== PDAP1 (PDGFA associated protein 1) in Gallus gallus ==

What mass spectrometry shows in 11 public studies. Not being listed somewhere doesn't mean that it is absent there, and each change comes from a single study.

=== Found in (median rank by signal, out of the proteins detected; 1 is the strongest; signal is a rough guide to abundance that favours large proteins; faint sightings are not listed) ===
  skeletal muscle [rank 340 of 1000 (1 study)]
  midbrain [rank 830 of 5800 (1 study)]
  brain [rank 930 of 6300 (1 study)]
  embryonic fibroblasts [rank 600 of 2300 (1 study)]
  chondrogenic micromass culture [rank 1000 of 5900 (1 study)]
  DT40 cells [rank 1100 of 5100 (2 studies, 480 to 1700)]
  breast muscle [rank 740 of 1300 (1 study)]
  liver [rank 1300 of 3300 (2 studies, 410 to 2200)]
  bursa of Fabricius (Gallus gallus with Reticuloendotheliosis virus) [rank 1900 of 5600 (1 study)]

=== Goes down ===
  chondrogenic micromass cultures from chicken embryonic limb bud chondroprogenitor cells | day 6 vs day 1 of chondrogenic culture | 1.7-fold (n=3)

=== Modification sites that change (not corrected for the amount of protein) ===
  S19 phosphorylation (A0A1D5PS70): chicken embryos (blastoderm) | 4 h incubation at 37.8 °C vs diapause | 1.5-fold lower (n=3)